TG 16:1_18:1_14:1

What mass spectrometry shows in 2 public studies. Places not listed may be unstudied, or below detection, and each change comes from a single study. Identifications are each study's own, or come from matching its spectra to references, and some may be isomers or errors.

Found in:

  blood plasma (Homo sapiens); 1 study
  lung (Mus musculus); 1 study
  lung (Mus musculus with Mycobacterium tuberculosis); 1 study